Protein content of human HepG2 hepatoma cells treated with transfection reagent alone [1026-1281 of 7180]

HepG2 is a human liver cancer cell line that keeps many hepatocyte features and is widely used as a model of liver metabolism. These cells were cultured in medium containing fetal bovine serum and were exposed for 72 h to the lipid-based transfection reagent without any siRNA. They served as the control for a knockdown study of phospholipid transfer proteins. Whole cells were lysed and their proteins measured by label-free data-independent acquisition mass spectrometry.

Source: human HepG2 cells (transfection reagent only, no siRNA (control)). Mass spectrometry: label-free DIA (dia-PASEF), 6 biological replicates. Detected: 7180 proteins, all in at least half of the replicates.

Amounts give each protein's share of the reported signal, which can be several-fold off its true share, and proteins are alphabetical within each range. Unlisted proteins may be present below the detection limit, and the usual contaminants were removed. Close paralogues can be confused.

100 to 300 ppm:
ACSL5 (Long-chain-fatty-acid--CoA ligase 5) [Q9ULC5]
ACTL6A (Actin-like protein 6A) [O96019]
ADI1 (Acireductone dioxygenase) [Q9BV57]
ADRM1 (Proteasomal ubiquitin receptor ADRM1) [Q16186]
ADSS2 (Adenylosuccinate synthetase isozyme 2) [P30520]
AGK (Acylglycerol kinase, mitochondrial) [Q53H12]
AGT (Angiotensinogen) [P01019]
AKAP1 (A-kinase anchor protein 1, mitochondrial) [Q92667]
AKR1B1 (Aldo-keto reductase family 1 member B1) [P15121]
AKR7A2 (Aflatoxin B1 aldehyde reductase member 2) [O43488]
ALDH6A1 (Methylmalonate-semialdehyde/malonate-semialdehyde dehydrogenase [acylating], mitochondrial) [Q02252]
ALG1 (Chitobiosyldiphosphodolichol beta-mannosyltransferase) [Q9BT22]
ANXA7 (Annexin A7) [P20073]
AP1B1 (AP-1 complex subunit beta-1) [Q10567]
AP1M1 (AP-1 complex subunit mu-1) [Q9BXS5]
AP2B1 (AP-2 complex subunit beta) [P63010]
ARFGAP1 (ADP-ribosylation factor GTPase-activating protein 1) [Q8N6T3]
ARHGAP18 (Rho GTPase-activating protein 18) [Q8N392]
ARL8B (ADP-ribosylation factor-like protein 8B) [Q9NVJ2]
ARPC1B (Actin-related protein 2/3 complex subunit 1B) [O15143]
ASGR2 (Asialoglycoprotein receptor 2) [P07307]
ATP6V1B2 (V-type proton ATPase subunit B, brain isoform) [P21281]
AUP1 (Lipid droplet-regulating VLDL assembly factor AUP1) [Q9Y679]
BEND7 (BEN domain-containing protein 7) [Q8N7W2]
BLVRA (Biliverdin reductase A) [P53004]
BMS1 (Ribosome biogenesis protein BMS1 homolog) [Q14692]
BOP1 (Ribosome biogenesis protein BOP1) [Q14137]
BRIX1 (Ribosome biogenesis protein BRX1 homolog) [Q8TDN6]
C3 (Complement C3) [P01024]
CALM1 (Calmodulin-1) [P0DP23]
CAND1 (Cullin-associated NEDD8-dissociated protein 1) [Q86VP6]
CBX1 (Chromobox protein homolog 1) [P83916]
CCDC47 (PAT complex subunit CCDC47) [Q96A33]
CD59 (CD59 glycoprotein) [P13987]
CD63 (CD63 antigen) [P08962]
CEBPZ (CCAAT/enhancer-binding protein zeta) [Q03701]
CENPV (Centromere protein V) [Q7Z7K6]
CEP135 (Centrosomal protein of 135 kDa) [Q66GS9]
CEPT1 (Choline/ethanolaminephosphotransferase 1) [Q9Y6K0]
CERS2 (Ceramide synthase 2) [Q96G23]
CHD4 (Chromodomain-helicase-DNA-binding protein 4) [Q14839]
CHDH (Choline dehydrogenase, mitochondrial) [Q8NE62]
CHORDC1 (Cysteine and histidine-rich domain-containing protein 1) [Q9UHD1]
CHTOP (Chromatin target of PRMT1 protein) [Q9Y3Y2]
CLIC4 (Chloride intracellular channel protein 4) [Q9Y696]
CLPX (ATP-dependent clpX-like chaperone, mitochondrial) [O76031]
CNN2 (Calponin-2) [Q99439]
COMT (Catechol O-methyltransferase) [P21964]
CORO1B (Coronin-1B) [Q9BR76]
CPLX2 (Complexin-2) [Q6PUV4]
CPNE3 (Copine-3) [O75131]
CSDE1 (Cold shock domain-containing protein E1) [O75534]
CSNK2A1 (Casein kinase II subunit alpha) [P68400]
CSNK2A2 (Casein kinase II subunit alpha') [P19784]
CSTB (Cystatin-B) [P04080]
CSTF2 (Cleavage stimulation factor subunit 2) [P33240]
CTPS1 (CTP synthase 1) [P17812]
CTSA (Lysosomal protective protein) [P10619]
DAP3 (Small ribosomal subunit protein mS29) [P51398]
DBN1 (Drebrin) [Q16643]
DDX19A (ATP-dependent RNA helicase DDX19A) [Q9NUU7]
DDX23 (Probable ATP-dependent RNA helicase DDX23) [Q9BUQ8]
DKC1 (H/ACA ribonucleoprotein complex subunit DKC1) [O60832]
DNAJC8 (DnaJ homolog subfamily C member 8) [O75937]
DNTTIP2 (Deoxynucleotidyltransferase terminal-interacting protein 2) [Q5QJE6]
DPP4 (Dipeptidyl peptidase 4) [P27487]
DRG1 (Developmentally-regulated GTP-binding protein 1) [Q9Y295]
DSTN (Destrin) [P60981]
DTYMK (Thymidylate kinase) [P23919]
EEF1E1 (Eukaryotic translation elongation factor 1 epsilon-1) [O43324]
EIF3J (Eukaryotic translation initiation factor 3 subunit J) [O75822]
EIF3L (Eukaryotic translation initiation factor 3 subunit L) [Q9Y262]
EMD (Emerin) [P50402]
ERLIN2 (Erlin-2) [O94905]
ERP44 (Endoplasmic reticulum resident protein 44) [Q9BS26]
ESYT1 (Extended synaptotagmin-1) [Q9BSJ8]
EXOSC3 (Exosome complex component RRP40) [Q9NQT5]
FAM136A (Protein FAM136A) [Q96C01]
FAM162A (Protein FAM162A) [Q96A26]
FARP1 (FERM, ARHGEF and pleckstrin domain-containing protein 1) [Q9Y4F1]
FARSA (Phenylalanine--tRNA ligase alpha subunit) [Q9Y285]
FIP1L1 (Pre-mRNA 3'-end-processing factor FIP1) [Q6UN15]
FLOT1 (Flotillin-1) [O75955]
FTH1 (Ferritin heavy chain) [P02794]
GAA (Lysosomal alpha-glucosidase) [P10253]
GALNT2 (Polypeptide N-acetylgalactosaminyltransferase 2) [Q10471]
GAMT (Guanidinoacetate N-methyltransferase) [Q14353]
GGH (Gamma-glutamyl hydrolase) [Q92820]
GK (Glycerol kinase) [P32189]
GLDC (Glycine dehydrogenase (decarboxylating), mitochondrial) [P23378]
GTF2F1 (General transcription factor IIF subunit 1) [P35269]
HARS1 (Histidine--tRNA ligase, cytoplasmic) [P12081]
HEATR1 (HEAT repeat-containing protein 1) [Q9H583]
HEXB (Beta-hexosaminidase subunit beta) [P07686]
HIBADH (3-hydroxyisobutyrate dehydrogenase, mitochondrial) [P31937]
IGF2R (Cation-independent mannose-6-phosphate receptor) [P11717]
IMP4 (U3 small nucleolar ribonucleoprotein protein IMP4) [Q96G21]
IPO7 (Importin-7) [O95373]
IST1 (IST1 homolog) [P53990]
IVD (Isovaleryl-CoA dehydrogenase, mitochondrial) [P26440]
KIF20B (Kinesin-like protein KIF20B) [Q96Q89]
KPNA4 (Importin subunit alpha-3) [O00629]
KTN1 (Kinectin) [Q86UP2]
LARS1 (Leucine--tRNA ligase, cytoplasmic) [Q9P2J5]
LONP1 (Lon protease homolog, mitochondrial) [P36776]
LRRC47 (Leucine-rich repeat-containing protein 47) [Q8N1G4]
LSM4 (U6 snRNA-associated Sm-like protein LSm4) [Q9Y4Z0]
LYAR (Cell growth-regulating nucleolar protein) [Q9NX58]
LYPLA1 (Acyl-protein thioesterase 1) [O75608]
LYZ (Lysozyme C) [P61626]
MAGOH (Protein mago nashi homolog) [P61326]
MAGT1 (Dolichyl-diphosphooligosaccharide--protein glycosyltransferase subunit MAGT1) [Q9H0U3]
MAT2A (S-adenosylmethionine synthase isoform type-2) [P31153]
MAVS (Mitochondrial antiviral-signaling protein) [Q7Z434]
MBD3 (Methyl-CpG-binding domain protein 3) [O95983]
MCM4 (DNA replication licensing factor MCM4) [P33991]
MCM6 (DNA replication licensing factor MCM6) [Q14566]
MRPL22 (Large ribosomal subunit protein uL22m) [Q9NWU5]
MRPL27 (Large ribosomal subunit protein bL27m) [Q9P0M9]
MRPL39 (Large ribosomal subunit protein mL39) [Q9NYK5]
MRPL45 (Large ribosomal subunit protein mL45) [Q9BRJ2]
MRPL58 (Large ribosomal subunit protein mL62) [Q14197]
MRPL9 (Large ribosomal subunit protein bL9m) [Q9BYD2]
MRPS11 (Small ribosomal subunit protein uS11m) [P82912]
MRPS15 (Small ribosomal subunit protein uS15m) [P82914]
MRPS25 (Small ribosomal subunit protein mS25) [P82663]
MRPS28 (Small ribosomal subunit protein bS1m) [Q9Y2Q9]
MRPS7 (Small ribosomal subunit protein uS7m) [Q9Y2R9]
MTCH1 (Mitochondrial carrier homolog 1) [Q9NZJ7]
MTDH (Protein LYRIC) [Q86UE4]
MTTP (Microsomal triglyceride transfer protein large subunit) [P55157]
NANS (N-acetylneuraminate-9-phosphate synthase) [Q9NR45]
NCLN (BOS complex subunit NCLN) [Q969V3]
NCOA5 (Nuclear receptor coactivator 5) [Q9HCD5]
NCSTN (Nicastrin) [Q92542]
NDUFA13 (NADH dehydrogenase [ubiquinone] 1 alpha subcomplex subunit 13) [Q9P0J0]
NDUFA4 (Cytochrome c oxidase subunit NDUFA4) [O00483]
NDUFAF2 (NADH dehydrogenase [ubiquinone] 1 alpha subcomplex assembly factor 2) [Q8N183]
NDUFB11 (NADH dehydrogenase [ubiquinone] 1 beta subcomplex subunit 11, mitochondrial) [Q9NX14]
NDUFB4 (NADH dehydrogenase [ubiquinone] 1 beta subcomplex subunit 4) [O95168]
NDUFB8 (NADH dehydrogenase [ubiquinone] 1 beta subcomplex subunit 8, mitochondrial) [O95169]
NPM3 (Nucleoplasmin-3) [O75607]
NSF (Vesicle-fusing ATPase) [P46459]
NUDT21 (Cleavage and polyadenylation specificity factor subunit 5) [O43809]
NUP155 (Nuclear pore complex protein Nup155) [O75694]
NUP35 (Nucleoporin NUP35) [Q8NFH5]
OCIAD1 (OCIA domain-containing protein 1) [Q9NX40]
PACSIN2 (Protein kinase C and casein kinase substrate in neurons protein 2) [Q9UNF0]
PAIP1 (Polyadenylate-binding protein-interacting protein 1) [Q9H074]
PAK2 (Serine/threonine-protein kinase PAK 2) [Q13177]
PAPSS1 (Bifunctional 3'-phosphoadenosine 5'-phosphosulfate synthase 1) [O43252]
PCCB (Propionyl-CoA carboxylase beta chain, mitochondrial) [P05166]
PDCD6IP (Programmed cell death 6-interacting protein) [Q8WUM4]
PDHX (Pyruvate dehydrogenase protein X component, mitochondrial) [O00330]
PDXK (Pyridoxal kinase) [O00764]
PEG3 (Paternally-expressed gene 3 protein) [Q9GZU2]
PGAM5 (Serine/threonine-protein phosphatase PGAM5, mitochondrial) [Q96HS1]
PHF5A (PHD finger-like domain-containing protein 5A) [Q7RTV0]
PHYHIPL (Phytanoyl-CoA hydroxylase-interacting protein-like) [Q96FC7]
PIPOX (Peroxisomal sarcosine oxidase) [Q9P0Z9]
PLS3 (Plastin-3) [P13797]
PNO1 (RNA-binding protein PNO1) [Q9NRX1]
PNPO (Pyridoxine-5'-phosphate oxidase) [Q9NVS9]
POFUT1 (GDP-fucose protein O-fucosyltransferase 1) [Q9H488]
POLDIP3 (Polymerase delta-interacting protein 3) [Q9BY77]
POTEF (POTE ankyrin domain family member F) [A5A3E0]
PPP1CA (Serine/threonine-protein phosphatase PP1-alpha catalytic subunit) [P62136]
PPP1CB (Serine/threonine-protein phosphatase PP1-beta catalytic subunit) [P62140]
PPT1 (Palmitoyl-protein thioesterase 1) [P50897]
PQBP1 (Polyglutamine-binding protein 1) [O60828]
PRKAR1A (cAMP-dependent protein kinase type I-alpha regulatory subunit) [P10644]
PRKAR2A (cAMP-dependent protein kinase type II-alpha regulatory subunit) [P13861]
PRPF40A (Pre-mRNA-processing factor 40 homolog A) [O75400]
PRSS3P2 (Putative trypsin-6) [Q8NHM4]
PRXL2A (Peroxiredoxin-like 2A) [Q9BRX8]
PSMC4 (26S proteasome regulatory subunit 6B) [P43686]
PSMC6 (26S proteasome regulatory subunit 10B) [P62333]
PSMD12 (26S proteasome non-ATPase regulatory subunit 12) [O00232]
PSMD13 (26S proteasome non-ATPase regulatory subunit 13) [Q9UNM6]
PSMD14 (26S proteasome non-ATPase regulatory subunit 14) [O00487]
PSMD2 (26S proteasome non-ATPase regulatory subunit 2) [Q13200]
PSMD6 (26S proteasome non-ATPase regulatory subunit 6) [Q15008]
PSME3 (Proteasome activator complex subunit 3) [P61289]
PSMF1 (Proteasome inhibitor PI31 subunit) [Q92530]
PTK7 (Inactive tyrosine-protein kinase 7) [Q13308]
PTMS (Parathymosin) [P20962]
PTPN1 (Tyrosine-protein phosphatase non-receptor type 1) [P18031]
PYM1 (Partner of Y14 and mago) [Q9BRP8]
QDPR (Dihydropteridine reductase) [P09417]
RAB8A (Ras-related protein Rab-8A) [P61006]
RAE1 (mRNA export factor RAE1) [P78406]
RAP2B (Ras-related protein Rap-2b) [P61225]
RBM25 (RNA-binding protein 25) [P49756]
RBM28 (RNA-binding protein 28) [Q9NW13]
RDX (Radixin) [P35241]
RNH1 (Ribonuclease inhibitor) [P13489]
RNPEP (Aminopeptidase B) [Q9H4A4]
RPL37 (Large ribosomal subunit protein eL37) [P61927]
RPS15 (Small ribosomal subunit protein uS19) [P62841]
RPS29 (Small ribosomal subunit protein uS14) [P62273]
RRP9 (U3 small nucleolar RNA-interacting protein 2) [O43818]
S100P (Protein S100-P) [P25815]
SCO1 (Protein SCO1 homolog, mitochondrial) [O75880]
SDC1 (Syndecan-1) [P18827]
SDF4 (45 kDa calcium-binding protein) [Q9BRK5]
SEC23IP (SEC23-interacting protein) [Q9Y6Y8]
SEC24C (Protein transport protein Sec24C) [P53992]
SEC62 (Translocation protein SEC62) [Q99442]
SKP1 (S-phase kinase-associated protein 1) [P63208]
SLC30A1 (Proton-coupled zinc antiporter SLC30A1) [Q9Y6M5]
SLC39A14 (Metal cation symporter ZIP14) [Q15043]
SMARCA5 (SWI/SNF-related matrix-associated actin-dependent regulator of chromatin subfamily A member 5) [O60264]
SMARCC2 (SWI/SNF complex subunit SMARCC2) [Q8TAQ2]
SNRNP40 (U5 small nuclear ribonucleoprotein 40 kDa protein) [Q96DI7]
SNRPGP15 (Putative small nuclear ribonucleoprotein G-like protein 15) [A8MWD9]
SNX2 (Sorting nexin-2) [O60749]
SORT1 (Sortilin) [Q99523]
SRP54 (Signal recognition particle subunit SRP54) [P61011]
SRP72 (Signal recognition particle subunit SRP72) [O76094]
SRPRA (Signal recognition particle receptor subunit alpha) [P08240]
SRPRB (Signal recognition particle receptor subunit beta) [Q9Y5M8]
SRSF5 (Serine/arginine-rich splicing factor 5) [Q13243]
STAT3 (Signal transducer and activator of transcription 3) [P40763]
STOM (Stomatin) [P27105]
STRAP (Serine-threonine kinase receptor-associated protein) [Q9Y3F4]
SUGT1 (Protein SGT1 homolog) [Q9Y2Z0]
TBCA (Tubulin-specific chaperone A) [O75347]
TCERG1 (Transcription elongation regulator 1) [O14776]
TCOF1 (Treacle protein) [Q13428]
TIMM50 (Mitochondrial import inner membrane translocase subunit TIM50) [Q3ZCQ8]
TM9SF3 (Transmembrane 9 superfamily member 3) [Q9HD45]
TMED4 (Transmembrane emp24 domain-containing protein 4) [Q7Z7H5]
TMED7 (Transmembrane emp24 domain-containing protein 7) [Q9Y3B3]
TMEM214 (Transmembrane protein 214) [Q6NUQ4]
TMEM43 (Transmembrane protein 43) [Q9BTV4]
TOR1AIP1 (Torsin-1A-interacting protein 1) [Q5JTV8]
TST (Thiosulfate sulfurtransferase) [Q16762]
TXNL1 (Thioredoxin-like protein 1) [O43396]
TXNRD1 (Thioredoxin reductase 1, cytoplasmic) [Q16881]
UBA2 (SUMO-activating enzyme subunit 2) [Q9UBT2]
UBE2M (NEDD8-conjugating enzyme Ubc12) [P61081]
UBTF (Nucleolar transcription factor 1) [P17480]
UFD1 (Ubiquitin recognition factor in ER-associated degradation protein 1) [Q92890]
UMPS (Uridine 5'-monophosphate synthase) [P11172]
UPF1 (Regulator of nonsense transcripts 1) [Q92900]
USP10 (Ubiquitin carboxyl-terminal hydrolase 10) [Q14694]
UTP18 (U3 small nucleolar RNA-associated protein 18 homolog) [Q9Y5J1]
VAPB (Vesicle-associated membrane protein-associated protein B/C) [O95292]
VASP (Vasodilator-stimulated phosphoprotein) [P50552]
VCL (Vinculin) [P18206]
VPS35 (Vacuolar protein sorting-associated protein 35) [Q96QK1]
VPS4A (Vacuolar protein sorting-associated protein 4A) [Q9UN37]
WDR12 (Ribosome biogenesis protein WDR12) [Q9GZL7]
WDR18 (WD repeat-containing protein 18) [Q9BV38]
ZMPSTE24 (CAAX prenyl protease 1 homolog) [O75844]
ZYX (Zyxin) [Q15942]